**Human synovial sarcoma: proteome of metastatic lesions compared with primary tumours**

Synovial sarcoma is a soft-tissue cancer defined by the SS18::SSX fusion gene. The fusion protein remodels the BAF chromatin-remodelling complex and so changes gene expression widely. Fresh frozen tumour tissue from patients was profiled by isobaric-tag proteomics, and metastatic lesions are compared here with primary tumours.

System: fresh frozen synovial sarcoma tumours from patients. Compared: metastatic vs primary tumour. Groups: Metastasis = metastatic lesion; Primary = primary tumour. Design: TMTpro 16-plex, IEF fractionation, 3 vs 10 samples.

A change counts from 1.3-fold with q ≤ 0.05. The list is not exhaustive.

Of 10549 proteins compared, 4 were higher and 2 lower in “Metastasis” than in “Primary”.

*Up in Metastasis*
* IMPA2 Inositol monophosphatase 2: 3.3x, 3/3 agree
* HOXA7 Homeobox protein Hox-A7: 2.6x, 3/3 agree
* SLC1A4 Neutral amino acid transporter A: 2.6x, 3/3 agree
* ENPP2 Autotaxin: 2.3x, 3/3 agree

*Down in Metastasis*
* FOXC1 Forkhead box protein C1: 2.4x, 3/3 agree
* HOMEZ homeobox and leucine zipper encoding: 1.6x, 3/3 agree

A handful of proteins differ. Metastases have more autotaxin (ENPP2), which makes the pro-migratory lipid lysophosphatidic acid, and more of the transporter SLC1A4 and of IMPA2, while the developmental transcription factor FOXC1 is lower. The lesions come from different patients and body sites, so some differences may reflect individual tumours or the tissue around them rather than metastasis itself; HOX genes such as HOXA7, for example, vary with anatomical position.